== Protein abundance in human NCI-H2030 KRAS G12C lung adenocarcinoma cells treated with DMSO vehicle [1-500 of 5008] ==

NCI-H2030 is a human non-small cell lung cancer line that carries the KRAS G12C mutation, which locks the KRAS GTPase in a growth-promoting state. These cells were given DMSO, the solvent used for the drugs, for 24 hours as the untreated reference in a study of the KRAS G12C inhibitor adagrasib combined with a pan-TEAD inhibitor. TEAD inhibitors block the transcription factors through which YAP1 and TAZ, the effectors of the Hippo pathway, drive growth. Proteins were extracted from whole cells and measured by label-free mass spectrometry.

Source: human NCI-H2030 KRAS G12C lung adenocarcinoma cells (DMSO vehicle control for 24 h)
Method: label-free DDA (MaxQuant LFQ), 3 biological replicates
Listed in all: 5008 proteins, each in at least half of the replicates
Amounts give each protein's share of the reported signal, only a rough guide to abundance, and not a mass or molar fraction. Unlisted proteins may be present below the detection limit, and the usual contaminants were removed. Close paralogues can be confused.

symbol	abundance (%)
ACTG1	2.5
H2AC18/H2AC20	1.6
GAPDH	1.4
H2BC4/H2BC15/H2BC5/…	1.3
EEF1A1	1.3
H4C1	0.85
ENO1	0.82
ACTA1/ACTC1/ACTA2/…	0.8
TUBB4B	0.8
TUBA1B	0.78
VIM	0.72
LDHA	0.62
TUBB	0.62
HSP90AA1	0.55
HSP90AB1	0.55
H3-3A	0.49
S100A6	0.48
EEF2	0.46
H1-4/H1-3	0.45
PKM	0.45
NQO1	0.44
PRDX1	0.44
EEF1A2	0.44
PFN1	0.42
ANXA2/ANXA2P2	0.41
NPM1	0.39
TPI1	0.38
PPIA	0.37
ALDOA	0.37
TAGLN2	0.36
HSPA8	0.36
CFL1	0.34
RPS27A	0.33
LDHB	0.3
MDH2	0.29
ACTN4	0.28
GSTP1	0.28
SLC25A6	0.26
YWHAE	0.26
ATP5F1B	0.26
G6PD	0.25
ANXA1	0.24
HSPD1	0.24
PGAM1	0.23
TKT	0.23
YWHAZ	0.23
CSE1L	0.23
NME1	0.22
NNMT	0.22
HNRNPA1/HNRNPA1L2	0.22
GPI	0.21
HNRNPA2B1	0.21
CCT3	0.2
RAN	0.2
HNRNPU	0.2
RPL23	0.2
RPL18	0.19
LGALS1	0.19
RPLP0/RPLP0P6	0.18
TPM3	0.18
PTMA	0.18
RPLP1	0.18
CLIC1	0.18
RPL7	0.18
NCL	0.18
BASP1	0.18
NAP1L1	0.18
P4HB	0.17
MIF	0.17
SFN	0.17
PCBP1	0.17
HSPB1	0.17
ACTN1	0.16
RPS2	0.16
EIF4A1	0.16
RPL4	0.16
TUBA4A	0.15
EEF1G	0.15
ANXA5	0.15
RPS5	0.15
CSRP1	0.15
AHCY	0.15
CAP1	0.15
AHSA1	0.15
EEF1D	0.15
SFPQ	0.15
CCT8	0.15
RPL6	0.15
RPL10	0.15
PABPC1	0.15
XRCC6	0.15
FSCN1	0.15
S100A11	0.15
ATP5F1A	0.15
PPIB	0.15
CCT2	0.15
TXNRD1	0.15
ALDOC	0.14
MSN	0.14
RPS18	0.14
RPS7	0.14
AKR1B1	0.14
RPL24	0.14
PDIA6	0.14
CALR	0.14
PDIA3	0.14
LMNA	0.14
CCT5	0.14
TPM4	0.14
H2AZ2/H2AZ1	0.13
COTL1	0.13
RPL15	0.13
H2AX/H2AC1	0.13
PGK1	0.13
SLC25A3	0.13
ACTR3	0.13
RPSA	0.13
RPL8	0.13
XRCC5	0.13
CCT7	0.13
PARK7	0.13
VDAC1	0.13
RPS9	0.13
HSPE1	0.13
HSPA9	0.13
RPS16	0.13
HSP90B1	0.13
MDH1	0.13
HNRNPC	0.12
TUBB3	0.12
RPL7A	0.12
DDX5	0.12
HNRNPA3	0.12
PHB1	0.12
RPS3A	0.12
DPYSL5	0.12
H2BC17/H2BC3/H2BC26/…	0.12
PCBP2	0.12
RPL3	0.12
MTHFD1	0.12
HNRNPK	0.12
RPL13	0.12
RPL11	0.12
RACK1	0.11
PLS3	0.11
HSPA5	0.11
HSP90AB2P	0.11
GDI2	0.11
CLTC	0.11
AKR1A1	0.11
EIF5A/EIF5AL1	0.11
RPL23A	0.11
VDAC2	0.11
RPL27A	0.11
MYH9	0.11
VCP	0.11
CCT4	0.11
CCT6A	0.11
RPL19	0.11
RPL32	0.11
TGM2	0.11
FLNA	0.11
RPS10	0.11
RPS13	0.11
RPS25	0.1
NME2/NME2P1	0.1
CANX	0.1
BLVRB	0.1
HNRNPL	0.1
RPS3	0.1
RPS4X	0.1
APEX1	0.1
RPS8	0.099
PTBP1	0.099
RPS15A	0.099
EIF1/EIF1B	0.098
HNRNPM	0.097
RAB1A	0.097
RPL5	0.097
GOT2	0.097
RPL21	0.097
RPL31	0.096
RPS12	0.096
PTGES3	0.096
ANP32A	0.095
SOD1	0.094
KARS1	0.093
RPL14	0.092
SNRPE	0.092
RPL22	0.092
HMGB1/HMGB1P1	0.092
RPL18A	0.092
ACLY	0.091
RAB6A	0.091
EEF1B2	0.091
YWHAQ	0.091
RPL27	0.09
LRRC59	0.09
SUB1	0.09
RPS14	0.089
YBX1	0.089
RPL13A/RPL13AP3	0.089
PA2G4	0.088
RPL36	0.088
ALDH7A1	0.088
TXNDC5	0.088
KPNB1	0.087
PRDX3	0.087
UGDH	0.087
RPS20	0.086
RTN4	0.086
NAXE	0.085
ELOB	0.085
HNRNPH1	0.085
RPL26	0.085
HLA-A	0.084
ARHGDIA	0.084
MATR3	0.084
HADHA	0.083
HDGF	0.083
ARF1	0.082
CS	0.082
AKR1C1	0.082
RPS6	0.081
DDX39B	0.081
LASP1	0.081
DPYSL2	0.081
FLNB	0.081
KYNU	0.08
PRDX2	0.08
DECR1	0.08
PHB2	0.08
RPS15	0.08
AKR1C3	0.079
NMES1	0.079
HNRNPD	0.079
YWHAG	0.079
RPL17	0.079
RPL35	0.079
UCHL1	0.078
NONO	0.078
LANCL1	0.078
EIF3A	0.078
RPS19	0.077
MCM4	0.077
RPL10A	0.076
PFKP	0.076
SNRPD2	0.076
SERBP1	0.076
ACTBL2	0.076
TPT1	0.075
MYL6	0.074
H1-2	0.074
FDPS	0.074
CPS1	0.074
ATIC	0.074
EIF2S3/EIF2S3B	0.074
RPL34	0.073
HSPA1A/HSPA1B	0.073
OLA1	0.073
SRP14	0.073
SRSF6	0.073
LRPPRC	0.073
IQGAP1	0.073
PRDX6	0.073
TUFM	0.072
GANAB	0.072
SERPINH1	0.072
HNRNPF	0.072
STIP1	0.072
RARS1	0.071
ANXA6	0.071
RAB11B	0.071
PPP2R1A	0.071
RPS17	0.07
RPL30	0.07
TCP1	0.07
SRSF3	0.069
CAVIN1	0.069
RHOA	0.069
RAB5A	0.069
NUTF2	0.069
SEC61A1	0.068
VCL	0.068
SSB	0.068
RPL12	0.068
ETFA	0.068
SPTAN1	0.067
CSTB	0.067
RPS28	0.067
HYOU1	0.067
TMSB10	0.067
TUBA1A/TUBA3D/TUBA3C	0.066
ACTR2	0.066
ARPC4	0.065
UBA1	0.065
EIF4A3	0.065
ARPC3	0.065
YWHAB	0.065
RAC1	0.065
RPS23	0.065
PGD	0.065
GSR	0.065
TNPO1	0.065
RPLP2	0.064
CAPZA1	0.064
PSMD2	0.064
SQOR	0.063
PSMB7	0.063
RPL29	0.063
TUBB2A	0.063
RPS11	0.063
RAB5C	0.063
IDH1	0.063
DHX9	0.062
DDOST	0.062
CALU	0.062
RPL9	0.061
RPL38	0.061
CA2	0.061
RSL1D1	0.061
SRSF7	0.061
ACOT7	0.061
VARS1	0.06
EIF4H	0.06
MT-CO2	0.06
SYNCRIP	0.06
CBR1	0.06
FUS	0.059
CD9	0.059
HADHB	0.059
RPS27	0.059
RPS24	0.059
AARS1	0.058
G3BP1	0.058
ABHD14B	0.058
AHNAK	0.058
RANBP1	0.058
PRDX5	0.058
SEPTIN2	0.058
BCAP31	0.057
SLC3A2	0.057
HSPA4	0.057
WDR1	0.057
GART	0.057
DYNLL1	0.057
SNRPB/SNRPN	0.057
PPA1	0.056
TMX1	0.056
NACA	0.056
GLRX3	0.056
APRT	0.056
RAB10	0.056
CDC37	0.056
RPL28	0.056
BTF3	0.056
STAT3	0.056
PSMA1	0.056
KRT18	0.055
PDLIM1	0.055
ACAT2	0.055
MAPRE1	0.055
FABP5	0.055
IRF2BP2	0.055
ATP5MF	0.055
RPN1	0.055
ACTR1A	0.055
SNRPD1	0.054
CCN1	0.054
EIF2S1	0.054
KIF5B	0.054
PRKCSH	0.054
GARS1	0.054
PLIN3	0.054
SNRNP70	0.054
FASN	0.054
DYNC1H1	0.053
PSMA7	0.053
CDC42	0.053
ACAT1	0.053
DDX1	0.053
IMPDH2	0.053
MARCKS	0.053
CAVIN2	0.053
ILF2	0.053
GLS	0.052
CAV1	0.052
GLO1	0.052
RPS21	0.052
PPP1CA	0.052
MVP	0.052
CALM3/CALM2/CALM1	0.052
ITGB1	0.051
PSMB1	0.051
PDIA4	0.051
PAICS	0.051
DHX15	0.051
UQCRC2	0.051
CYB5B	0.051
CPNE3	0.051
RPL36A	0.051
SEPTIN7	0.051
TPD52L2	0.05
TRIM28	0.05
FKBP3	0.05
ALYREF	0.05
FKBP4	0.05
C1QBP	0.05
SLC25A5	0.049
ARCN1	0.049
OAT	0.049
TLN1	0.049
GSTO1	0.049
RBMX	0.048
ERO1A	0.048
PSMC2	0.048
NARS1	0.048
EIF6	0.048
SNRPA	0.048
ATL3	0.048
HNRNPAB	0.048
GSS	0.048
RPN2	0.047
SEC23A	0.047
PSMA5	0.047
DYNC1I2	0.047
KRT8	0.047
RPS26/RPS26P11	0.046
PSMD1	0.046
HMGA1	0.046
PIR	0.046
DARS1	0.046
UBE2N	0.046
BRIX1	0.046
CNN2	0.046
VAT1	0.046
TFRC	0.046
COPB1	0.046
SNRPD3	0.046
SYNM	0.045
RHOG	0.045
KTN1	0.045
CYCS	0.045
UBTF	0.045
PNP	0.045
NIT1	0.045
FARSB	0.045
RPS29	0.044
SET/SETSIP	0.044
WARS1	0.044
LTA4H	0.044
PSMD3	0.044
BCCIP	0.044
NUDC	0.044
CTSD	0.044
ST13/ST13P5/ST13P4	0.044
FAU	0.043
MACROH2A1	0.043
PSME2	0.043
TBCB	0.043
TARDBP	0.043
SND1	0.043
S100A10	0.043
ARPC1B	0.043
DLAT	0.043
NCEH1	0.043
FBL	0.043
HPRT1	0.043
SHMT2	0.043
RNPEP	0.043
AK2	0.042
PSMC3	0.042
EZR	0.042
HNRNPA0	0.042
HSD17B10	0.042
PSMB4	0.042
SF3B1	0.042
USP5	0.042
TALDO1	0.042
EIF3B	0.042
UBE2D2	0.042
EIF2S2	0.041
ACOT1	0.041
KPNA2	0.041
EPRS1	0.041
PDLIM5	0.041
HINT1	0.041
EIF3H	0.041
ARL8B	0.041
SSR1	0.041
RUVBL1	0.041
LMNB1	0.041
RALY	0.041
KHDRBS1	0.041
MCM7	0.041
TRA2B	0.04
DLD	0.04
ABCB6	0.04
IDH2	0.04
TOP2A	0.04

The most abundant proteins are typical of a proliferating cultured cell: cytoplasmic actin, tubulins, core histones, glycolytic enzymes such as GAPDH, enolase, lactate dehydrogenase and pyruvate kinase, translation elongation factors and HSP90 chaperones. Vimentin and the NRF2 target NQO1 also rank highly, as does nicotinamide N-methyltransferase. The strong histone signal shows that chromatin proteins were recovered along with the cytoplasm.